Sppl2c Signal peptide peptidase-like 2C in Mus musculus

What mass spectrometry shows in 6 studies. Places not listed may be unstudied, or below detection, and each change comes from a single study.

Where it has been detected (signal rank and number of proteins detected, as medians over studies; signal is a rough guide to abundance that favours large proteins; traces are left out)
- testis; rank 2800 of 5200 (3 studies, 2200 to 2800)
- round spermatids; rank 3300 of 6100 (2 studies, 2100 to 4500)

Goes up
- sorted male germ cells from mouse testis | round spermatids vs late diplotene spermatocytes | quantified only in Round spermatids (n=3)
- sorted male germ cells from mouse testis | zygotene vs leptotene spermatocytes | quantified only in Zygotene (n=3)

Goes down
- testes of adult mice | Mov10l1 conditional knockout vs littermate control | 8.9-fold (n=5)

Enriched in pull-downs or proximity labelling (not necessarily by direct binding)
- anti-SPPL2c pull-downs from mouse testis | wild-type anti-SPPL2c pull-down vs Sppl2c knockout pull-down | 320-fold (n=2)